# Sacred lotus (Nelumbo nucifera) seed embryo axis: proteins after 24 h of artificial aging at 80 °C compared with untreated axes

Artificial aging exposes seeds to high temperature to mimic, in hours, the deterioration that happens during long storage. Sacred lotus, whose seeds are unusually long-lived, was used here. Embryo axes from seeds heated at 80 °C for 24 h were compared with axes from unheated seeds. Soluble proteins were quantified with isobaric tags.

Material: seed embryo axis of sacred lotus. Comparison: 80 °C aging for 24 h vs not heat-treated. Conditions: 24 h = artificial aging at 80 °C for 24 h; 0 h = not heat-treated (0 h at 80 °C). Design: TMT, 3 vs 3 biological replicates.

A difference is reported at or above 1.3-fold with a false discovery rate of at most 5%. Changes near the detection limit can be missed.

Of 3097 proteins tested, 55 were higher and 221 lower in “24 h” than in “0 h”.

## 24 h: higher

| Id | Protein name | Fold | Same direction in |
| --- | --- | --- | --- |
| NNU_16358-RA | pentatricopeptide repeat-containing protein At1g61870, mitochondrial | 2.3x | 3/3 |
| NNU_07912-RA | probable methyltransferase PMT26 isoform X1 | 2.3x | 3/3 |
| NNU_06603-RA | GBF-interacting protein 1-like isoform X2 | 1.9x | 3/3 |
| NNU_15196-RA | histone H2B | 1.7x | 3/3 |
| NNU_07281-RA | seed trypsin/chymotrypsin inhibitor IVB-like isoform X2 | 1.7x | 3/3 |
| NNU_15604-RA | NADH dehydrogenase [ubiquinone] 1 alpha subcomplex subunit 6 | 1.6x | 3/3 |
| NNU_06860-RA | histone H2AX-like | 1.6x | 3/3 |
| NNU_19893-RA | histone H1-like | 1.6x | 3/3 |
| NNU_15615-RA | U5 small nuclear ribonucleoprotein 40 kDa protein | 1.6x | 3/3 |
| NNU_25625-RA | midasin-like | 1.6x | 3/3 |
| NNU_06410-RA | peroxidase 12-like | 1.6x | 3/3 |
| NNU_10503-RA | heterogeneous nuclear ribonucleoprotein 1 | 1.6x | 3/3 |
| NNU_06773-RA | uncharacterized GPI-anchored protein At3g06035 | 1.5x | 3/3 |
| NNU_00510-RA | alpha-xylosidase 1-like | 1.5x | 3/3 |
| NNU_19897-RA | histone H1-like | 1.5x | 3/3 |
| NNU_04116-RA | prefoldin subunit 6 | 1.5x | 3/3 |
| NNU_11683-RA | peroxidase A2-like | 1.5x | 3/3 |
| NNU_18024-RA | PTI1-like tyrosine-protein kinase 3 isoform X2 | 1.5x | 3/3 |
| NNU_08555-RA | fasciclin-like arabinogalactan protein 1 | 1.5x | 3/3 |
| NNU_11502-RA | probable glucan endo-1,3-beta-glucosidase A6 | 1.4x | 3/3 |
| NNU_19350-RA | 3-hydroxyisobutyryl-CoA hydrolase-like protein 2, mitochondrial | 1.4x | 3/3 |
| NNU_09492-RA | WD repeat-containing protein 55 | 1.4x | 3/3 |
| NNU_20058-RA | peroxidase 12-like | 1.4x | 3/3 |
| NNU_00340-RA | tubulin-folding cofactor A | 1.4x | 3/3 |
| NNU_21667-RA | phospholipase D alpha 1-like | 1.4x | 3/3 |
| NNU_04573-RA | lamin-like protein | 1.4x | 3/3 |
| NNU_25574-RA | 33 kDa ribonucleoprotein, chloroplastic | 1.4x | 3/3 |
| NNU_03740-RA | proliferating cell nuclear antigen | 1.4x | 3/3 |
| NNU_05499-RA | peroxidase 12-like | 1.4x | 3/3 |
| NNU_14416-RA | probable isoaspartyl peptidase/L-asparaginase 3 isoform X1 | 1.4x | 3/3 |
| NNU_11656-RA | putative per-hexamer repeat protein 5 isoform X1 | 1.4x | 3/3 |
| NNU_03524-RA | persulfide dioxygenase ETHE1 homolog, mitochondrial-like | 1.4x | 3/3 |
| Nelumbo_nucifera_newGene_1364 | auxin-responsive protein SAUR21-like | 1.4x | 3/3 |
| NNU_20520-RA | fasciclin-like arabinogalactan protein 1 | 1.4x | 3/3 |
| NNU_10578-RA | protein transport protein SFT2-like | 1.4x | 3/3 |
| NNU_24961-RA | probable alpha,alpha-trehalose-phosphate synthase | 1.3x | 3/3 |
| NNU_21019-RA | remorin-like | 1.3x | 3/3 |
| NNU_09626-RA | lysM domain-containing GPI-anchored protein 2-like | 1.3x | 3/3 |
| NNU_19111-RA | 11S globulin subunit beta-like | 1.3x | 3/3 |
| NNU_11535-RA | probable receptor-like protein kinase At5g24010 | 1.3x | 3/3 |
| NNU_00696-RA | ruBisCO large subunit-binding protein subunit alpha isoform X1 | 1.3x | 3/3 |
| NNU_17748-RA | 50S ribosomal protein L11, chloroplastic isoform X1 | 1.3x | 3/3 |
| NNU_07171-RA | HIPL1 protein-like isoform X1 | 1.3x | 3/3 |
| NNU_20588-RA | legumin B-like | 1.3x | 3/3 |
| NNU_24182-RA | superoxide dismutase | 1.3x | 3/3 |
| NNU_22993-RA | alpha-glucosidase | 1.3x | 3/3 |
| NNU_02996-RA | glucan endo-1,3-beta-glucosidase 4-like | 1.3x | 3/3 |
| NNU_21875-RA | anthranilate phosphoribosyltransferase, chloroplastic-like isoform X3 | 1.3x | 3/3 |
| NNU_03781-RA | probable aquaporin PIP1-2 | 1.3x | 3/3 |
| NNU_10314-RA | heterogeneous nuclear ribonucleoprotein 1-like | 1.3x | 3/3 |
| NNU_05394-RA | glucan endo-1,3-beta-D-glucosidase | 1.3x | 3/3 |
| NNU_18869-RA | glucan endo-1,3-beta-glucosidase 9 | 1.3x | 3/3 |
| NNU_20249-RA | PLAT domain-containing protein 3 | 1.3x | 3/3 |
| NNU_24940-RA | fasciclin-like arabinogalactan protein 10 | 1.3x | 3/3 |
| NNU_07919-RA | histone deacetylase 14 | 1.3x | 3/3 |

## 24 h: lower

| Gene or accession | Name | Fold | Same direction in |
| --- | --- | --- | --- |
| NNU_17577-RA | 60S ribosomal protein L44 | 2.6x | 3/3 |
| NNU_08226-RA | 60S ribosomal protein L24-like | 2.6x | 3/3 |
| NNU_08777-RA | 60S ribosomal protein L24 | 2.5x | 3/3 |
| NNU_22703-RA | 60S ribosomal protein L14-2-like | 2.5x | 3/3 |
| NNU_07263-RA | 60S ribosomal protein L34-like | 2.4x | 3/3 |
| Nelumbo_nucifera_newGene_10596 | 60S ribosomal protein L27a-3-like | 2.3x | 3/3 |
| NNU_06755-RA | 40S ribosomal protein S16-like | 2.2x | 3/3 |
| NNU_09644-RA | catalase isozyme 1-like isoform X1 | 2.2x | 3/3 |
| NNU_05631-RA | 60S ribosomal protein L32-1-like | 2.2x | 3/3 |
| NNU_16329-RA | 60S ribosomal protein L36-3-like | 2.2x | 3/3 |
| NNU_10337-RA | 60S ribosomal protein L14-1 | 2.2x | 3/3 |
| NNU_26196-RA | 60S ribosomal protein L37-1 | 2.2x | 3/3 |
| NNU_15744-RA | apoptosis inhibitor 5-like protein API5 isoform X1 | 2.2x | 3/3 |
| NNU_20468-RA | 40S ribosomal protein S8 | 2.1x | 3/3 |
| NNU_06198-RA | 40S ribosomal protein S16-like | 2.1x | 3/3 |
| NNU_02159-RA | glucose-6-phosphate 1-dehydrogenase, cytoplasmic isoform-like | 2.1x | 3/3 |
| NNU_02272-RA | 60S ribosomal protein L27a-3 | 2.1x | 3/3 |
| NNU_10681-RA | 60S ribosomal protein L35a-1 | 2.1x | 3/3 |
| NNU_22871-RA | 60S ribosomal protein L5-like | 2.1x | 3/3 |
| NNU_19336-RA | probable LRR receptor-like serine/threonine-protein kinase At2g24230 | 2x | 3/3 |
| NNU_09817-RA | 60S ribosomal protein L18a-2 | 2x | 3/3 |
| NNU_06681-RA | 40S ribosomal protein S13 | 2x | 3/3 |
| NNU_11259-RA | apoptosis inhibitor 5-like protein API5 isoform X2 | 2x | 3/3 |
| NNU_18639-RA | AT-rich interactive domain-containing protein 1A-like | 2x | 3/3 |
| NNU_18637-RA | 60S ribosomal protein L35a-3-like | 2x | 3/3 |
| NNU_20193-RA | 60S ribosomal protein L30 | 2x | 3/3 |
| NNU_22234-RA | 60S ribosomal protein L7a-1 | 2x | 3/3 |
| NNU_24835-RA | 60S ribosomal protein L27a-3-like | 1.9x | 3/3 |
| NNU_01798-RA | 60S ribosomal protein L21-2 | 1.9x | 3/3 |
| NNU_13682-RA | FRIGIDA-like protein 3 isoform X1 | 1.9x | 3/3 |
| NNU_05710-RA | 60S ribosomal protein L7-2 | 1.9x | 3/3 |
| NNU_21208-RA | 60S ribosomal protein L7-2-like | 1.9x | 3/3 |
| NNU_13991-RA | 60S ribosomal protein L19-3 | 1.9x | 3/3 |
| NNU_12060-RA | probable ATP synthase 24 kDa subunit, mitochondrial | 1.9x | 3/3 |
| NNU_22427-RA | 60S ribosomal protein L30-like | 1.9x | 3/3 |
| NNU_07630-RA | 40S ribosomal protein S15-like | 1.9x | 3/3 |
| NNU_25637-RA | 60S ribosomal protein L6 | 1.9x | 3/3 |
| NNU_05851-RA | peptidyl-prolyl cis-trans isomerase CYP21-4-like | 1.8x | 3/3 |
| NNU_02882-RA | 60S ribosomal protein L6-like | 1.8x | 3/3 |
| NNU_08326-RA | 60S ribosomal protein L31 | 1.8x | 3/3 |
| NNU_03148-RA | 40S ribosomal protein S2-3-like | 1.8x | 3/3 |
| NNU_16826-RA | 60S ribosomal protein L28-2 | 1.8x | 3/3 |
| NNU_00460-RA | 40S ribosomal protein S7-like | 1.8x | 3/3 |
| NNU_18707-RA | 40S ribosomal protein S7-like | 1.8x | 3/3 |
| NNU_09064-RA | 60S ribosomal protein L5-like | 1.8x | 3/3 |
| NNU_26389-RA | nuclear pore complex protein NUP205 | 1.8x | 3/3 |
| NNU_11852-RA | 40S ribosomal protein S3-3-like | 1.8x | 3/3 |
| NNU_11095-RA | 60S ribosomal protein L3-like | 1.8x | 3/3 |
| NNU_07482-RA | 60S ribosomal protein L7a-1 | 1.8x | 3/3 |
| NNU_04302-RA | 60S ribosomal protein L28-2-like | 1.8x | 3/3 |
| NNU_18339-RA | 60S ribosomal protein L15-like | 1.8x | 3/3 |
| NNU_19400-RA | 40S ribosomal protein S14-like | 1.8x | 3/3 |
| NNU_23592-RA | 40S ribosomal protein S5-like | 1.8x | 3/3 |
| NNU_04514-RA | 40S ribosomal protein S19-3 | 1.7x | 3/3 |
| NNU_06246-RA | 40S ribosomal protein S24-1 | 1.7x | 3/3 |
| NNU_05615-RA | 60S ribosomal protein L23A | 1.7x | 3/3 |
| NNU_09662-RA | 40S ribosomal protein S11-like | 1.7x | 3/3 |
| NNU_07852-RA | 40S ribosomal protein S9-2 | 1.7x | 3/3 |
| NNU_15240-RA | 60S ribosomal protein L4 | 1.7x | 3/3 |
| NNU_08732-RA | DEAD-box ATP-dependent RNA helicase 8-like isoform X1 | 1.7x | 3/3 |
| NNU_16664-RA | 60S ribosomal protein L10 | 1.7x | 3/3 |
| NNU_07719-RA | 40S ribosomal protein S7 | 1.7x | 3/3 |
| NNU_03761-RA | 60S ribosomal protein L19-1 | 1.7x | 3/3 |
| NNU_09824-RA | ATP synthase delta chain, chloroplastic | 1.7x | 3/3 |
| NNU_26622-RA | indole-3-glycerol phosphate synthase, chloroplastic-like isoform X2 | 1.7x | 3/3 |
| NNU_07338-RA | 26S proteasome non-ATPase regulatory subunit 11 homolog isoform X2 | 1.7x | 3/3 |
| NNU_22419-RA | 60S ribosomal protein L30-like | 1.7x | 3/3 |
| NNU_05085-RA | eukaryotic translation initiation factor 3 subunit K | 1.6x | 3/3 |
| NNU_01188-RA | protochlorophyllide reductase-like | 1.6x | 3/3 |
| NNU_03210-RA | 60S ribosomal protein L13a-4 | 1.6x | 3/3 |
| NNU_02977-RA | 60S ribosomal protein L21-2-like | 1.6x | 3/3 |
| NNU_02760-RA | 40S ribosomal protein S2-3-like | 1.6x | 3/3 |
| NNU_15091-RA | eukaryotic translation initiation factor 3 subunit A | 1.6x | 3/3 |
| Nelumbo_nucifera_newGene_19153 | STOREKEEPER protein-like | 1.6x | 3/3 |
| NNU_07092-RA | peroxidase 31-like | 1.6x | 3/3 |
| NNU_15589-RA | 60S ribosomal protein L17-2-like | 1.6x | 3/3 |
| NNU_12327-RA | soluble inorganic pyrophosphatase 4-like | 1.6x | 3/3 |
| NNU_09780-RA | 40S ribosomal protein S17-like | 1.6x | 3/3 |
| NNU_08430-RA | probable NADH dehydrogenase [ubiquinone] 1 alpha subcomplex subunit 12 | 1.6x | 3/3 |
| NNU_14532-RA | BAG family molecular chaperone regulator 7-like | 1.6x | 3/3 |
| NNU_12442-RA | 60S ribosomal protein L4-like | 1.6x | 3/3 |
| NNU_05199-RA | serine/threonine-protein kinase CTR1-like | 1.6x | 3/3 |
| NNU_14010-RA | 60S ribosomal protein L18-3 | 1.6x | 3/3 |
| NNU_13150-RA | 60S ribosomal protein L12 | 1.6x | 3/3 |
| NNU_05755-RA | 60S ribosomal protein L18-3 | 1.6x | 3/3 |
| NNU_14907-RA | 40S ribosomal protein S14-like | 1.5x | 3/3 |
| NNU_07385-RA | 40S ribosomal protein S19-3 | 1.5x | 3/3 |
| NNU_07658-RA | serine/threonine-protein phosphatase 2A 65 kDa regulatory subunit A beta isoform | 1.5x | 3/3 |
| NNU_09250-RA | 60S ribosomal protein L10-like | 1.5x | 3/3 |
| NNU_23684-RA | aspartate carbamoyltransferase 1, chloroplastic-like | 1.5x | 3/3 |
| NNU_18252-RA | BAG family molecular chaperone regulator 7-like | 1.5x | 3/3 |
| NNU_17634-RA | probable ATP synthase 24 kDa subunit, mitochondrial | 1.5x | 3/3 |
| NNU_08854-RA | histone deacetylase complex subunit SAP18 | 1.5x | 3/3 |
| NNU_23888-RA | probable 26S proteasome non-ATPase regulatory subunit 3 | 1.5x | 3/3 |
| NNU_04883-RA | 60S ribosomal protein L27-3-like | 1.5x | 3/3 |
| NNU_07438-RA | eukaryotic translation initiation factor 3 subunit M-like | 1.5x | 3/3 |
| NNU_10306-RA | eukaryotic translation initiation factor-like | 1.5x | 3/3 |
| NNU_04042-RA | 60S ribosomal protein L11-like | 1.5x | 3/3 |
| NNU_18578-RA | 26S proteasome non-ATPase regulatory subunit 7 homolog A | 1.5x | 3/3 |
| NNU_18203-RA | 40S ribosomal protein S20-2 | 1.5x | 3/3 |
| NNU_00338-RA | nucleolin-like | 1.5x | 3/3 |
| NNU_08156-RA | cysteine proteinase inhibitor 12-like | 1.5x | 3/3 |
| NNU_18662-RA | universal stress protein PHOS32 | 1.5x | 3/3 |
| NNU_08525-RA | 60S ribosomal protein L8-like | 1.5x | 3/3 |
| NNU_01040-RA | annexin-like protein RJ4 | 1.5x | 3/3 |
| NNU_00709-RA | eukaryotic translation initiation factor 3 subunit H isoform X2 | 1.5x | 3/3 |
| NNU_22062-RA | 26S proteasome non-ATPase regulatory subunit 6 homolog | 1.5x | 3/3 |
| NNU_14823-RA | methylecgonone reductase-like | 1.5x | 3/3 |
| NNU_12322-RA | 40S ribosomal protein S15a-1 | 1.5x | 3/3 |
| NNU_10280-RA | putative G3BP-like protein | 1.5x | 3/3 |
| NNU_10990-RA | 60S ribosomal protein L13-2-like | 1.5x | 3/3 |
| NNU_22721-RA | glutathione S-transferase F10-like | 1.5x | 3/3 |
| NNU_11650-RA | zinc finger CCCH domain-containing protein 14-like | 1.5x | 3/3 |
| NNU_24351-RA | guanylate-binding protein 1-like | 1.4x | 3/3 |
| NNU_09558-RA | serine/arginine-rich splicing factor SR45 | 1.4x | 3/3 |
| NNU_02062-RA | 50S ribosomal protein L27, chloroplastic | 1.4x | 3/3 |
| NNU_26152-RA | eukaryotic translation initiation factor 3 subunit L-like | 1.4x | 3/3 |
| NNU_23981-RA | catalase isozyme 1 | 1.4x | 3/3 |
| NNU_18693-RA | aldo-keto reductase family 4 member C9-like | 1.4x | 3/3 |
| NNU_08272-RA | pectin acetylesterase 10 | 1.4x | 3/3 |
| NNU_10829-RA | COP9 signalosome complex subunit 2 | 1.4x | 3/3 |
| NNU_15171-RA | glutathione S-transferase DHAR2-like | 1.4x | 3/3 |
| NNU_01572-RA | ribulose bisphosphate carboxylase small chain clone 512-like | 1.4x | 3/3 |
| NNU_06064-RA | ATP-dependent Clp protease proteolytic subunit 4, chloroplastic-like | 1.4x | 3/3 |
| NNU_06761-RA | 60S ribosomal protein L26-1-like | 1.4x | 3/3 |
| NNU_20960-RA | glycylpeptide N-tetradecanoyltransferase 1-like | 1.4x | 3/3 |
| NNU_14041-RA | 60S ribosomal protein L22-2 | 1.4x | 3/3 |
| NNU_12788-RA | pentatricopeptide repeat-containing protein At1g10270-like | 1.4x | 3/3 |
| NNU_16969-RA | 50S ribosomal protein L9, chloroplastic | 1.4x | 3/3 |
| NNU_21491-RA | FRIGIDA-like protein 4a | 1.4x | 3/3 |
| NNU_01897-RA | 40S ribosomal protein S27-2 | 1.4x | 3/3 |
| NNU_16553-RA | DDB1- and CUL4-associated factor homolog 1 | 1.4x | 3/3 |
| NNU_20816-RA | 60S ribosomal protein L10a-like | 1.4x | 3/3 |
| NNU_17950-RA | eukaryotic translation initiation factor 3 subunit H-like | 1.4x | 3/3 |
| NNU_10932-RA | 40S ribosomal protein S28-like | 1.4x | 3/3 |
| NNU_12130-RA | micronuclear linker histone polyprotein-like | 1.4x | 3/3 |
| NNU_06768-RA | serine--tRNA ligase-like | 1.4x | 3/3 |
| NNU_05653-RA | cullin-1-like | 1.4x | 3/3 |
| NNU_01695-RA | eukaryotic translation initiation factor 3 subunit E | 1.4x | 3/3 |
| NNU_17728-RA | 60S ribosomal protein L9-like | 1.4x | 3/3 |
| NNU_18458-RA | probable 26S proteasome non-ATPase regulatory subunit 3 | 1.4x | 3/3 |
| NNU_23266-RA | probable cysteine protease RD19D | 1.4x | 3/3 |
| NNU_17533-RA | calmodulin-like | 1.4x | 3/3 |
| NNU_02948-RA | gamma-tubulin complex component 3 | 1.4x | 3/3 |
| NNU_21848-RA | elongation factor 1-beta 2-like | 1.4x | 3/3 |
| NNU_06489-RA | BRCA1-A complex subunit BRE | 1.4x | 3/3 |
| NNU_09871-RA | 30S ribosomal protein S9, chloroplastic-like | 1.4x | 3/3 |
| NNU_17752-RA | ribosome-binding factor PSRP1, chloroplastic | 1.4x | 3/3 |
| NNU_09728-RA | uricase-2-like isoform X1 | 1.4x | 3/3 |
| NNU_17931-RA | putative RNA-binding protein Luc7-like 2 isoform X2 | 1.4x | 3/3 |
| NNU_19035-RA | (RS)-norcoclaurine 6-O-methyltransferase-like | 1.4x | 3/3 |
| NNU_00268-RA | 60S ribosomal protein L9 | 1.4x | 3/3 |
| NNU_12822-RA | 26S protease regulatory subunit 10B homolog A | 1.4x | 3/3 |
| NNU_18201-RA | 40S ribosomal protein S13-like | 1.4x | 3/3 |
| NNU_23032-RA | cysteine proteinase inhibitor 12-like | 1.4x | 3/3 |
| NNU_19201-RA | cell division cycle and apoptosis regulator protein 1 | 1.4x | 3/3 |
| NNU_03350-RA | L-ascorbate oxidase homolog | 1.4x | 3/3 |
| NNU_15052-RA | 26S proteasome non-ATPase regulatory subunit 8 homolog A-like | 1.4x | 3/3 |
| NNU_11078-RA | probable glutathione S-transferase parC | 1.4x | 3/3 |
| NNU_12198-RA | ubiquinol-cytochrome c reductase complex 6.7 kDa protein | 1.4x | 3/3 |
| NNU_08454-RA | 40S ribosomal protein S4-3-like | 1.4x | 3/3 |
| NNU_24256-RA | ER membrane protein complex subunit 8/9 homolog | 1.4x | 3/3 |
| NNU_07688-RA | ribulose bisphosphate carboxylase small chain, chloroplastic-like | 1.4x | 3/3 |
| NNU_25155-RA | transmembrane 9 superfamily member 11 | 1.4x | 3/3 |
| NNU_11087-RA | KH domain-containing protein At4g18375-like | 1.4x | 3/3 |
| NNU_26148-RA | TOM1-like protein 2 isoform X1 | 1.4x | 3/3 |
| NNU_13047-RA | ferritin-3, chloroplastic | 1.4x | 3/3 |
| NNU_08196-RA | peroxisomal membrane protein 11C | 1.4x | 3/3 |
| NNU_23838-RA | proteasome subunit alpha type-7 | 1.4x | 3/3 |
| NNU_19589-RA | 17.5 kDa class I heat shock protein-like | 1.4x | 3/3 |
| NNU_24387-RA | trans-cinnamate 4-monooxygenase | 1.4x | 3/3 |
| NNU_24470-RA | ranBP2-type zinc finger protein At1g67325-like | 1.4x | 3/3 |
| NNU_15828-RA | ubiquitin thioesterase OTU1 | 1.4x | 3/3 |
| NNU_21536-RA | N-alpha-acetyltransferase 16, NatA auxiliary subunit-like isoform X1 | 1.4x | 3/3 |
| NNU_09243-RA | V-type proton ATPase subunit E-like | 1.4x | 3/3 |
| NNU_14946-RA | 26S proteasome regulatory subunit 4 homolog A | 1.4x | 3/3 |
| NNU_15064-RA | 40S ribosomal protein S6-like | 1.4x | 3/3 |
| NNU_13950-RA | importin subunit alpha-1 | 1.3x | 3/3 |
| NNU_00971-RA | 14-3-3-like protein D isoform X2 | 1.3x | 3/3 |
| NNU_20694-RA | 15.7 kDa heat shock protein, peroxisomal | 1.3x | 3/3 |
| NNU_01522-RA | 26S proteasome non-ATPase regulatory subunit 13 homolog B | 1.3x | 3/3 |
| NNU_07165-RA | glutathione S-transferase U17-like | 1.3x | 3/3 |
| NNU_23919-RA | glutathione S-transferase-like | 1.3x | 3/3 |
| NNU_10204-RA | 50S ribosomal protein L13, chloroplastic-like | 1.3x | 3/3 |
| NNU_25573-RA | GTPase LSG1-1-like | 1.3x | 3/3 |
| NNU_10205-RA | citrate synthase, glyoxysomal | 1.3x | 3/3 |
| NNU_01178-RA | clathrin light chain 2-like | 1.3x | 3/3 |
| NNU_22024-RA | T-complex protein 1 subunit epsilon | 1.3x | 3/3 |
| NNU_03673-RA | aldo-keto reductase family 4 member C9-like | 1.3x | 3/3 |
| NNU_26262-RA | N-alpha-acetyltransferase 16, NatA auxiliary subunit | 1.3x | 3/3 |
| NNU_08940-RA | protein HEAT-STRESS-ASSOCIATED 32 | 1.3x | 3/3 |
| Nelumbo_nucifera_newGene_4202 | BAG family molecular chaperone regulator 8, chloroplastic | 1.3x | 3/3 |
| Nelumbo_nucifera_newGene_14214 | thioredoxin O2, mitochondrial isoform X2 | 1.3x | 3/3 |
| NNU_17297-RA | GTP-binding protein SAR1A-like | 1.3x | 3/3 |
| NNU_15986-RA | 40S ribosomal protein S8-like | 1.3x | 3/3 |
| NNU_21047-RA | membrane steroid-binding protein 1 | 1.3x | 3/3 |
| NNU_08429-RA | phenylalanine--tRNA ligase alpha subunit, cytoplasmic | 1.3x | 3/3 |
| NNU_02497-RA | KAT8 regulatory NSL complex subunit 3 | 1.3x | 3/3 |
| Nelumbo_nucifera_newGene_610 |  | 1.3x | 3/3 |
| NNU_25532-RA | uricase-2 isozyme 2-like | 1.3x | 3/3 |
| NNU_11104-RA | 26S proteasome non-ATPase regulatory subunit 12 homolog A | 1.3x | 3/3 |
| NNU_05681-RA | extracellular ribonuclease LE-like | 1.3x | 3/3 |
| NNU_25592-RA | mitochondrial acidic protein MAM33-like | 1.3x | 3/3 |
| NNU_11207-RA | guanylate-binding protein 2-like | 1.3x | 3/3 |
| NNU_22377-RA | chaperone protein ClpD, chloroplastic | 1.3x | 3/3 |
| NNU_04336-RA | probable NADH dehydrogenase [ubiquinone] 1 alpha subcomplex subunit 5, mitochondrial | 1.3x | 3/3 |
| NNU_19759-RA | aspartyl protease AED3-like | 1.3x | 3/3 |
| NNU_20059-RA | 26S proteasome non-ATPase regulatory subunit 12 homolog A-like | 1.3x | 3/3 |
| NNU_24343-RA | tyrosine--tRNA ligase 1, cytoplasmic-like | 1.3x | 3/3 |
| NNU_22082-RA | glucose-6-phosphate 1-dehydrogenase, cytoplasmic isoform | 1.3x | 3/3 |
| NNU_16897-RA | 2-oxoglutarate-Fe(II) type oxidoreductase-like isoform X2 | 1.3x | 3/3 |
| NNU_16165-RA | 26S proteasome non-ATPase regulatory subunit 11 homolog | 1.3x | 3/3 |
| NNU_17757-RA | probable 6-phosphogluconolactonase 4, chloroplastic | 1.3x | 3/3 |
| NNU_18520-RA | T-complex protein 1 subunit beta | 1.3x | 3/3 |
| NNU_22080-RA | signal recognition particle subunit SRP72 | 1.3x | 3/3 |
| NNU_18551-RA | pleckstrin homology domain-containing protein 1-like | 1.3x | 3/3 |
| NNU_11519-RA | 40S ribosomal protein S10-1-like | 1.3x | 3/3 |
| NNU_08797-RA | peroxisomal membrane protein 11C-like | 1.3x | 3/3 |
| NNU_13438-RA | annexin D1 | 1.3x | 3/3 |
| NNU_07122-RA | pyruvate dehydrogenase E1 component subunit alpha, mitochondrial-like | 1.3x | 3/3 |
| NNU_20194-RA | apoptotic chromatin condensation inducer in the nucleus | 1.3x | 3/3 |

Cytosolic ribosomal proteins dominate the decreases, many about 2–2.6-fold lower, with catalase and cytoplasmic glucose-6-phosphate dehydrogenase also reduced. Among the increases are several histones (H2B, H2AX-like, H1-like), proliferating cell nuclear antigen and class III peroxidases, all around 1.4–1.7-fold. Because only the buffer-soluble fraction was measured, shifts in protein solubility after heating may contribute to the apparent changes.